**Col4a3 (Collagen alpha-3(IV) chain) in Mus musculus**

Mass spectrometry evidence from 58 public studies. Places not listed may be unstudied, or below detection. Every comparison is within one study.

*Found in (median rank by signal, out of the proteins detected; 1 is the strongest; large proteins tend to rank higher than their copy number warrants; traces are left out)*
* kidney glomerulus  #73 of 8800 (1 study)
* glomeruli  #450 of 9700 (1 study)
* renal proximal tubule cells  #230 of 2000 (1 study)
* glomerulus  #330 of 4100 (4 studies, 35 to 780)
* cornea (Mus musculus with Homo sapiens)  #170 of 830 (1 study)
* cornea  #200 of 880 (1 study)
* sciatic nerve  #670 of 7000 (3 studies, 290 to 2300)
* small mesenteric artery  #310 of 1100 (1 study)
* tendon  #530 of 2300 (1 study)
* mesangial cells  #890 of 3500 (1 study)
* thoracic aorta  #1400 of 7900 (1 study)
* glomerular endothelial cells  #1000 of 4000 (1 study)
* lung tumor  #1200 of 5500 (1 study)
* kidney  #1400 of 6700 (8 studies, middle half 1200 to 2800)
* mIMCD3 cells  #1300 of 5500 (1 study)
* lung  #1500 of 5700 (9 studies, middle half 610 to 2300)
* gonadal white adipocytes  #1800 of 7600 (1 study)
* urine  #1000 of 2000 (1 study)
* kidney tubules  #1900 of 6100 (2 studies, 1900 to 2000)
* stomach  #2500 of 7700 (1 study)
* podocytes  #2300 of 5500 (2 studies, 750 to 3800)
* skeletal muscle  #2300 of 5200 (2 studies, 1700 to 2900)
* ovary  #2800 of 6900 (2 studies, 1900 to 3800)
* spleen  #3200 of 7900 (2 studies, 2900 to 3600)
* heart  #2700 of 5100 (6 studies, 160 to 4300)
* hypothalamus  #2800 of 5100 (2 studies, 1200 to 4300)
* intestine  #3600 of 8000 (1 study)
* brown adipose tissue  #3300 of 5200 (2 studies, 2800 to 3700)
* embryonic fibroblasts  #4300 of 7300 (2 studies, 4200 to 4500)

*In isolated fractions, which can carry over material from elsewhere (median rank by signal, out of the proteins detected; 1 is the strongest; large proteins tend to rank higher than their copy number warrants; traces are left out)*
* lung, nuclear extract  #91 of 7400 (1 study)
* gonadal white adipocytes, culture medium  #580 of 6900 (1 study)
* kidney, nuclear extract  #650 of 7200 (1 study)
* liver, extracellular matrix  #690 of 2800 (1 study)
* heart, decellularized extracellular matrix  #690 of 2600 (1 study)
* dermal microvascular endothelial cells, extracellular vesicles  #900 of 3300 (1 study)
* liver, nuclear extract  #1300 of 6500 (1 study)

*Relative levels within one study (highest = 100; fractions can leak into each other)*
* kidney 100, liver 38, brain 16
* sciatic nerve 100

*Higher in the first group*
* CD3/CD28 stimulation for 48 h vs not stimulated, Foxk1 knockout — CD8+ T cells from wild-type mice — 1.6× (n=4)
* spared nerve injury vs sham, 10 days after surgery — L3-5 dorsal root ganglia of 12-week-old female mice — 3.2× (n=6)
* CYLD-deficient vs wild-type, day 3 of reprogramming — mouse embryonic fibroblasts and early iPSC colonies during reprogramming with Yamanaka factors — 2.2× (n=3)
* unilateral ureteral obstruction vs sham operation — kidney of adult mice — 1.9× (n=5)
* methionine-deprived diet vs control diet, both after ischemia-reperfusion injury — kidney of male mice — quantified only in IRI Met-deprived (n=3)
* old (24 months) vs young (3 months) — whole lung of C57BL/6 mice — 2.9× (n=4)
* imiquimod with vehicle gel vs vehicle gel only — back skin of adult mice — 2.2× (n=6)

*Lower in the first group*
* DSS colitis day 80 vs healthy — decellularized extracellular matrix of colon from mice — 3.6× (n=5)
* MC38 liver metastases vs intact liver — decellularized and ECM-enriched liver of C57BL/6 mice — 2× (n=4)
* cligosiban vs vehicle gel, both with imiquimod — back skin of adult mice — 1.8× (n=6)
* anti-IL-17RA antibody vs vehicle gel, both with imiquimod — back skin of adult mice — 2.6× (n=6)

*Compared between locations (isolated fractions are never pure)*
* brain capillary fraction vs whole brain lysate — Mus musculus — 1.9× lower (n=4)
* kidney vs brain — Mus musculus — 6.3× higher (n=2)
* kidney vs liver, ZT4 — Mus musculus nuclear extract — 2.6× higher (n=3)
* kidney vs liver, ZT7 — Mus musculus nuclear extract — 6.5× higher (n=3)
* lung vs liver, ZT7 — Mus musculus nuclear extract — 5× higher (n=3)
* lung vs liver, ZT10 — Mus musculus nuclear extract — 35× higher (n=3)